SAUSA300_0995 (Dihydrolipoamide acetyltransferase component of pyruvate dehydrogenase complex) in Staphylococcus aureus

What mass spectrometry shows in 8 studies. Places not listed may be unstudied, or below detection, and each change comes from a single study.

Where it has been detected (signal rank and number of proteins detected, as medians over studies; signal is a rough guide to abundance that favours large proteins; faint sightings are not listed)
cultured cells: no. 45 of 1400 (7 studies, 14 to 94)

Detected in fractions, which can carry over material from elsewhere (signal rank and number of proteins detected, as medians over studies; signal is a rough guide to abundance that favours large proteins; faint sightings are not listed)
cultured cells, culture medium: no. 120 of 950 (2 studies, 120 to 130)

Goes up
xdrA mutant vs wild type, mid-exponential phase (5 h) [secreted proteins (TCA-precipitated culture supernatant) of Staphylococcus aureus USA300 LAC grown in TSB for 5 h]: 2.1× (n=3)

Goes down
16 h vs 3 h of growth [secreted proteins from Staphylococcus aureus USA300 LAC cultures grown in TSB]: 4.3× (n=4)
growth in milk vs growth on BHI [Staphylococcus aureus JE2 (MRSA) cultures grown on agar]: 2.2× (n=5)
growth in milk vs growth on bovine serum [Staphylococcus aureus JE2 (MRSA) cultures grown on agar]: 2× (n=5)